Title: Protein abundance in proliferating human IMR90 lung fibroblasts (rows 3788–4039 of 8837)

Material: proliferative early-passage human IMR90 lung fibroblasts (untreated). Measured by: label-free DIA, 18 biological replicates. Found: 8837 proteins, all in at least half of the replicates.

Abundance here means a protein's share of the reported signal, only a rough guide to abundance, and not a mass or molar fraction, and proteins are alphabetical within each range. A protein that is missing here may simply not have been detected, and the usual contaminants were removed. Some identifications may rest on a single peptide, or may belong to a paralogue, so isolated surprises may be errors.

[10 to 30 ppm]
ATP-binding cassette sub-family B member 10, mitochondrial (ABCB10) [Q9NRK6]; Adrenocortical dysplasia protein homolog (ACD) [Q96AP0]; Acetyl-coenzyme A synthetase, cytoplasmic (ACSS2) [Q9NR19]; Activin receptor type-1 (ACVR1) [Q04771]; A disintegrin and metalloproteinase with thrombospondin motifs 1 (ADAMTS1) [Q9UHI8]; Cytosolic carboxypeptidase 1 (AGTPBP1) [Q9UPW5]; A-kinase anchor protein 10, mitochondrial (AKAP10) [O43572]; RAC-gamma serine/threonine-protein kinase (AKT3) [Q9Y243]; Ankyrin repeat and KH domain-containing protein 1 (ANKHD1) [Q8IWZ3]; Serine/threonine-protein phosphatase 6 regulatory ankyrin repeat subunit C (ANKRD52) [Q8NB46]; Brefeldin A-inhibited guanine nucleotide-exchange protein 2 (ARFGEF2) [Q9Y6D5]; ADP-ribosylation factor-like protein 2-binding protein (ARL2BP) [Q9Y2Y0]; Armadillo repeat-containing X-linked protein 2 (ARMCX2) [Q7L311]; Arylsulfatase A (ARSA) [P15289]; Tether containing UBX domain for GLUT4 (ASPSCR1) [Q9BZE9]; Ubiquitin-like protein ATG12 (ATG12) [O94817]; V-type proton ATPase 116 kDa subunit a 2 (ATP6V0A2) [Q9Y487]; ATP synthase mitochondrial F1 complex assembly factor 1 (ATPAF1) [Q5TC12]; Beta-1,3-galactosyltransferase 6 (B3GALT6) [Q96L58]; BAG family molecular chaperone regulator 5 (BAG5) [Q9UL15]; B-cell lymphoma/leukemia 10 (BCL10) [O95999]; Dehydrogenase/reductase SDR family member 6 (BDH2) [Q9BUT1]; Dual E2 ubiquitin-conjugating enzyme/E3 ubiquitin-protein ligase BIRC6 (BIRC6) [Q9NR09]; Vesicle transport protein SEC20 (BNIP1) [Q12981]; BCL2/adenovirus E1B 19 kDa protein-interacting protein 2 (BNIP2) [Q12982]; Membrane protein BRI3 (BRI3) [O95415]; BUD13 homolog (BUD13) [Q9BRD0]; Ester hydrolase C11orf54 (C11orf54) [Q9H0W9]; Calcium/calmodulin-dependent protein kinase type II subunit gamma (CAMK2G) [Q13555].
Calpain-5 (CAPN5) [O15484]; Calpain-7 (CAPN7) [Q9Y6W3]; E3 ubiquitin-protein ligase CBL-B (CBLB) [Q13191]; Coiled-coil domain-containing protein 171 (CCDC171) [Q6TFL3]; Coiled-coil domain-containing protein 25 (CCDC25) [Q86WR0]; Girdin (CCDC88A) [Q3V6T2]; Coiled-coil domain-containing protein 91 (CCDC91) [Q7Z6B0]; G2/mitotic-specific cyclin-B1 (CCNB1) [P14635]; Membrane cofactor protein (CD46) [P15529]; Threonylcarbamoyladenosine tRNA methylthiotransferase (CDKAL1) [Q5VV42]; Centromere protein F (CENPF) [P49454]; Ceramide transfer protein (CERT1) [Q9Y5P4]; Craniofacial development protein 1 (CFDP1) [Q9UEE9]; Chromatin assembly factor 1 subunit B (CHAF1B) [Q13112]; Charged multivesicular body protein 7 (CHMP7) [Q8WUX9]; Chloride channel CLIC-like protein 1 (CLCC1) [Q96S66]; Protein CMSS1 (CMSS1) [Q9BQ75]; Cap-specific mRNA (nucleoside-2'-O-)-methyltransferase 1 (CMTR1) [Q8N1G2]; CCR4-NOT transcription complex subunit 10 (CNOT10) [Q9H9A5]; Conserved oligomeric Golgi complex subunit 8 (COG8) [Q96MW5]; Collagen alpha-2(V) chain (COL5A2) [P05997]; Cytochrome c oxidase subunit 7B, mitochondrial (COX7B) [P24311]; Cleavage and polyadenylation specificity factor subunit 2 (CPSF2) [Q9P2I0]; Protein disulfide isomerase CRELD2 (CRELD2) [Q6UXH1]; Cleavage stimulation factor subunit 2 tau variant (CSTF2T) [Q9H0L4]; Uncharacterized protein CXorf38 (CXorf38) [Q8TB03]; Diacylglycerol lipase-beta (DAGLB) [Q8NCG7]; Death-associated protein kinase 3 (DAPK3) [O43293]; ATP-dependent RNA helicase DDX19A (DDX19A) [Q9NUU7].
Probable ATP-dependent RNA helicase DDX52 (DDX52) [Q9Y2R4]; Disco-interacting protein 2 homolog B (DIP2B) [Q9P265]; Rho GTPase-activating protein 7 (DLC1) [Q96QB1]; Disks large homolog 1 (DLG1) [Q12959]; Deoxynucleotidyltransferase terminal-interacting protein 2 (DNTTIP2) [Q5QJE6]; Dedicator of cytokinesis protein 1 (DOCK1) [Q14185]; Dedicator of cytokinesis protein 11 (DOCK11) [Q5JSL3]; UDP-N-acetylglucosamine--dolichyl-phosphate N-acetylglucosaminephosphotransferase (DPAGT1) [Q9H3H5]; Dipeptidyl peptidase 4 (DPP4) [P27487]; Dermatan-sulfate epimerase-like protein (DSEL) [Q8IZU8]; ER degradation-enhancing alpha-mannosidase-like protein 3 (EDEM3) [Q9BZQ6]; Histone-lysine N-methyltransferase EHMT2 (EHMT2) [Q96KQ7]; Epidermal growth factor receptor kinase substrate 8-like protein 2 (EPS8L2) [Q9H6S3]; General transcription and DNA repair factor IIH helicase subunit XPD (ERCC2) [P18074]; Nuclease EXOG, mitochondrial (EXOG) [Q9Y2C4]; Fanconi anemia group D2 protein (FANCD2) [Q9BXW9]; F-box only protein 7 (FBXO7) [Q9Y3I1]; F-box only protein 9 (FBXO9) [Q9UK97]; Peptidyl-prolyl cis-trans isomerase FKBP5 (FKBP5) [Q13451]; Plasma alpha-L-fucosidase (FUCA2) [Q9BTY2]; Lysosomal alpha-glucosidase (GAA) [P10253]; Polypeptide N-acetylgalactosaminyltransferase 5 (GALNT5) [Q7Z7M9]; Transcriptional repressor p66-beta (GATAD2B) [Q8WXI9]; Glycerol kinase (GK) [P32189]; D-glucuronyl C5-epimerase (GLCE) [O94923]; Guanine nucleotide-binding protein G(I)/G(S)/G(T) subunit beta-2 (GNB2) [P62879]; Golgi reassembly-stacking protein 1 (GORASP1) [Q9BQQ3]; Phospholipid hydroperoxide glutathione peroxidase GPX4 (GPX4) [P36969]; Progranulin (GRN) [P28799].
HAUS augmin-like complex subunit 4 (HAUS4) [Q9H6D7]; Holocytochrome c-type synthase (HCCS) [P53701]; 5'-deoxynucleotidase HDDC2 (HDDC2) [Q7Z4H3]; Hypoxia-inducible factor 1-alpha inhibitor (HIF1AN) [Q9NWT6]; Hexokinase-2 (HK2) [P52789]; Iron-sulfur cluster co-chaperone protein HscB (HSCB) [Q8IWL3]; 17S U2 SnRNP complex component HTATSF1 (HTATSF1) [O43719]; Alpha-internexin (INA) [Q16352]; Inositol polyphosphate 5-phosphatase K (INPP5K) [Q9BT40]; Integrator complex subunit 1 (INTS1) [Q8N201]; Integrator complex subunit 14 (INTS14) [Q96SY0]; Integrator complex subunit 7 (INTS7) [Q9NVH2]; Importin-13 (IPO13) [O94829]; Interleukin-1 receptor-associated kinase 4 (IRAK4) [Q9NWZ3]; Iron-responsive element-binding protein 2 (IREB2) [P48200]; Insulin receptor substrate 1 (IRS1) [P35568]; Iron-sulfur cluster assembly enzyme ISCU (ISCU) [Q9H1K1]; Integrin alpha-7 (ITGA7) [Q13683]; Protein ITPRID2 (ITPRID2) [P28290]; Chromosome-associated kinesin KIF4A (KIF4A) [O95239]; Kin of IRRE-like protein 1 (KIRREL1) [Q96J84]; Ragulator complex protein LAMTOR2 (LAMTOR2) [Q9Y2Q5]; Lysosomal-associated transmembrane protein 4B (LAPTM4B) [Q86VI4]; Protein lin-7 homolog C (LIN7C) [Q9NUP9]; Mannosyl-oligosaccharide 1,2-alpha-mannosidase IB (MAN1A2) [O60476]; Endoplasmic reticulum mannosyl-oligosaccharide 1,2-alpha-mannosidase (MAN1B1) [Q9UKM7]; Mitogen-activated protein kinase kinase kinase 4 (MAP3K4) [Q9Y6R4]; Membrane-bound glycerophospholipid O-acyltransferase 2 (MBOAT2) [Q6ZWT7]; Mediator of RNA polymerase II transcription subunit 16 (MED16) [Q9Y2X0].
Mitochondrial fission factor (MFF) [Q9GZY8]; Major facilitator superfamily domain-containing protein 12 (MFSD12) [Q6NUT3]; Transport and Golgi organization protein 1 homolog (MIA3) [Q5JRA6]; MICAL-like protein 2 (MICALL2) [Q8IY33]; MIEF1; Proliferation marker protein Ki-67 (MKI67) [P46013]; Protein AF1q (MLLT11) [Q13015]; ER membrane protein complex subunit 5 (MMGT1) [Q8N4V1]; Protein MMS22-like (MMS22L) [Q6ZRQ5]; MORC family CW-type zinc finger protein 3 (MORC3) [Q14149]; Motile sperm domain-containing protein 2 (MOSPD2) [Q8NHP6]; DBH-like monooxygenase protein 1 (MOXD1) [Q6UVY6]; Small ribosomal subunit protein uS10m (MRPS10) [P82664]; Small ribosomal subunit protein uS5m (MRPS5) [P82675]; DNA mismatch repair protein Msh3 (MSH3) [P20585]; Protein misato homolog 1 (MSTO1) [Q9BUK6]; Cytochrome b (MT-CYB) [P00156]; NADH-ubiquinone oxidoreductase chain 5 (MT-ND5) [P03915]; Myotubularin (MTM1) [Q13496]; Phosphatidylinositol-3,5-bisphosphate 3-phosphatase MTMR14 (MTMR14) [Q8NCE2]; Poly(A) RNA polymerase, mitochondrial (MTPAP) [Q9NVV4]; N-alpha-acetyltransferase 35, NatC auxiliary subunit (NAA35) [Q5VZE5]; Nicotinate phosphoribosyltransferase (NAPRT) [Q6XQN6]; Nucleoporin NDC1 (NDC1) [Q9BTX1]; NADH dehydrogenase [ubiquinone] 1 beta subcomplex subunit 1 (NDUFB1) [O75438]; Nischarin (NISCH) [Q9Y2I1]; Notchless protein homolog 1 (NLE1) [Q9NVX2]; Nucleoside diphosphate kinase 3 (NME3) [Q13232]; Nucleoside diphosphate kinase, mitochondrial (NME4) [O00746].
NPC intracellular cholesterol transporter 1 (NPC1) [O15118]; Nuclear respiratory factor 1 (NRF1) [Q16656]; Non-structural maintenance of chromosomes element 3 homolog (NSMCE3) [Q96MG7]; 5'(3')-deoxyribonucleotidase, cytosolic type (NT5C) [Q8TCD5]; Tudor-interacting repair regulator protein (NUDT16L1) [Q9BRJ7]; Protein numb homolog (NUMB) [P49757]; Protein odr-4 homolog (ODR4) [Q5SWX8]; Prolyl 3-hydroxylase OGFOD1 (OGFOD1) [Q8N543]; Origin recognition complex subunit 6 (ORC6) [Q9Y5N6]; Oxysterol-binding protein-related protein 11 (OSBPL11) [Q9BXB4]; Deubiquitinase OTUD6B (OTUD6B) [Q8N6M0]; OTU domain-containing protein 7B (OTUD7B) [Q6GQQ9]; Pericentriolar material 1 protein (PCM1) [Q15154]; [Pyruvate dehydrogenase [acetyl-transferring]]-phosphatase 1, mitochondrial (PDP1) [Q9P0J1]; Pyruvate dehydrogenase phosphatase regulatory subunit, mitochondrial (PDPR) [Q8NCN5]; Peroxisomal biogenesis factor 3 (PEX3) [P56589]; Pleckstrin homology-like domain family A member 3 (PHLDA3) [Q9Y5J5]; Phosphatidylinositol 3-kinase catalytic subunit type 3 (PIK3C3) [Q8NEB9]; Phosphatidylinositol 5-phosphate 4-kinase type-2 alpha (PIP4K2A) [P48426]; Pleckstrin homology domain-containing family O member 2 (PLEKHO2) [Q8TD55]; Plexin-A1 (PLXNA1) [Q9UIW2]; Patatin-like phospholipase domain-containing protein 2 (PNPLA2) [Q96AD5]; DNA-directed RNA polymerase I subunit RPA43 (POLR1F) [Q3B726]; DNA-directed RNA polymerase, mitochondrial (POLRMT) [O00411]; Protein phosphatase 1A (PPM1A) [P35813]; Palmitoyl-protein thioesterase 1 (PPT1) [P50897]; Proline-rich protein PRCC (PRCC) [Q92733]; Peroxiredoxin-like 2C (PRXL2C) [Q7RTV5]; Proteasome assembly chaperone 3 (PSMG3) [Q9BT73].
Protein prenyltransferase alpha subunit repeat-containing protein 1 (PTAR1) [Q7Z6K3]; Prostaglandin reductase 3 (PTGR3) [Q8N4Q0]; Pseudouridine-5'-phosphatase (PUDP) [Q08623]; Pumilio homolog 2 (PUM2) [Q8TB72]; Probable arginine--tRNA ligase, mitochondrial (RARS2) [Q5T160]; Retinoblastoma-binding protein 5 (RBBP5) [Q15291]; RNA binding protein fox-1 homolog 2 (RBFOX2) [O43251]; Pre-mRNA-splicing factor RBM22 (RBM22) [Q9NW64]; Rapamycin-insensitive companion of mTOR (RICTOR) [Q6R327]; Ras and Rab interactor 1 (RIN1) [Q13671]; Serine/threonine-protein kinase RIO1 (RIOK1) [Q9BRS2]; Ribosomal oxygenase 2 (RIOX2) [Q8IUF8]; E3 ubiquitin-protein ligase RNF149 (RNF149) [Q8NC42]; E3 ubiquitin-protein ligase BRE1B (RNF40) [O75150]; Putative RNA polymerase II subunit B1 CTD phosphatase RPAP2 (RPAP2) [Q8IXW5]; Ribosomal protein S6 kinase alpha-4 (RPS6KA4) [O75676]; Probable ribosome biogenesis protein RLP24 (RSL24D1) [Q9UHA3]; Lathosterol oxidase (SC5D) [O75845]; Syndecan-4 (SDC4) [P31431]; Septin-8 (SEPTIN8) [Q92599]; Glia-derived nexin (SERPINE2) [P07093]; Sedoheptulokinase (SHPK) [Q9UHJ6]; Solute carrier family 12 member 9 (SLC12A9) [Q9BXP2]; Equilibrative nucleoside transporter 1 (SLC29A1) [Q99808]; Proton-coupled zinc antiporter SLC30A9, mitochondrial (SLC30A9) [Q6PML9]; UDP-galactose translocator (SLC35A2) [P78381]; Zinc transporter ZIP1 (SLC39A1) [Q9NY26]; Anion exchange protein 2 (SLC4A2) [P04920]; Solute carrier family 52, riboflavin transporter, member 2 (SLC52A2) [Q9HAB3].
Histone-lysine N-methyltransferase SMYD3 (SMYD3) [Q9H7B4]; Sphingosine kinase 1 (SPHK1) [Q9NYA1]; Proto-oncogene tyrosine-protein kinase Src (SRC) [P12931]; Serine racemase (SRR) [Q9GZT4]; Spermatid perinuclear RNA-binding protein (STRBP) [Q96SI9]; Syntaxin-3 (STX3) [Q13277]; Syntaxin-6 (STX6) [O43752]; Suppressor of fused homolog (SUFU) [Q9UMX1]; Synaptogyrin-2 (SYNGR2) [O43760]; TBC1 domain family member 10B (TBC1D10B) [Q4KMP7]; TBC1 domain family member 24 (TBC1D24) [Q9ULP9]; Tyrosyl-DNA phosphodiesterase 1 (TDP1) [Q9NUW8]; Probable tRNA(His) guanylyltransferase (THG1L) [Q9NWX6]; THO complex subunit 5 (THOC5) [Q13769]; Transmembrane emp24 domain-containing protein 3 (TMED3) [Q9Y3Q3]; Transmembrane protein 237 (TMEM237) [Q96Q45]; Transmembrane protein 65 (TMEM65) [Q6PI78]; Transmembrane protein with metallophosphoesterase domain (TMPPE) [Q6ZT21]; Trafficking protein particle complex subunit 11 (TRAPPC11) [Q7Z392]; E3 ubiquitin-protein ligase TRIM21 (TRIM21) [P19474]; Tripartite motif-containing protein 26 (TRIM26) [Q12899]; E3 ubiquitin-protein ligase TRIM32 (TRIM32) [Q13049]; TSC22 domain family protein 2 (TSC22D2) [O75157]; Tetraspanin-6 (TSPAN6) [O43657]; TELO2-interacting protein 1 homolog (TTI1) [O43156]; Thioredoxin domain-containing protein 15 (TXNDC15) [Q96J42]; Thioredoxin-like protein 4A (TXNL4A) [P83876]; Ubiquitin-associated protein 2 (UBAP2) [Q5T6F2]; E3 ubiquitin-protein ligase UBR1 (UBR1) [Q8IWV7].
UBX domain-containing protein 7 (UBXN7) [O94888]; Regulator of nonsense transcripts 3B (UPF3B) [Q9BZI7]; Ubiquinol-cytochrome c reductase complex assembly factor 1 (UQCC1) [Q9NVA1]; Ubiquitin carboxyl-terminal hydrolase 19 (USP19) [O94966]; Ubiquitin carboxyl-terminal hydrolase 4 (USP4) [Q13107]; Ubiquitin carboxyl-terminal hydrolase 48 (USP48) [Q86UV5]; Vacuolar protein sorting-associated protein 11 homolog (VPS11) [Q9H270]; Vacuolar protein sorting-associated protein 52 homolog (VPS52) [Q8N1B4]; Serine/threonine-protein kinase VRK2 (VRK2) [Q86Y07]; Vesicle transport through interaction with t-SNAREs homolog 1A (VTI1A) [Q96AJ9]; tRNA (guanine-N(7)-)-methyltransferase non-catalytic subunit WDR4 (WDR4) [P57081]; WD repeat-containing protein 7 (WDR7) [Q9Y4E6]; WD repeat-containing protein 75 (WDR75) [Q8IWA0]; Exportin-6 (XPO6) [Q96QU8]; Protein archease (ZBTB8OS) [Q8IWT0]; Zinc finger C2HC domain-containing protein 1A (ZC2HC1A) [Q96GY0]; Zinc finger CCCH-type antiviral protein 1-like (ZC3HAV1L) [Q96H79]; Zinc finger CCHC domain-containing protein 3 (ZCCHC3) [Q9NUD5]; MYND-type zinc finger-containing chromatin reader ZMYND8 (ZMYND8) [Q9ULU4]; Zinc finger protein 579 (ZNF579) [Q8NAF0].